Title: Sh – Potassium voltage-gated channel protein Shaker, Drosophila melanogaster

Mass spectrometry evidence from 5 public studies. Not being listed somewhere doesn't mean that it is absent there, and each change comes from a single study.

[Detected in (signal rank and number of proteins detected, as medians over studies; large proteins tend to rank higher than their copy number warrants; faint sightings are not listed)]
- head: no. 1500 of 5300 (3 studies, 810 to 2000)

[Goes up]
- indirect flight muscles of adult Drosophila melanogaster | salm knockdown vs wild type | 5.1x (n=2)

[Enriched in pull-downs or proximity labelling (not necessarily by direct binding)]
- immunoprecipitates from synaptosome preparations of adult Drosophila melanogaster heads | anti-BRP immunoprecipitation vs IgG control | 7x (n=4)

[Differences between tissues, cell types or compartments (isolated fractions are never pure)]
- Drosophila melanogaster | jump muscle vs flight muscle | 7.1x higher (n=2)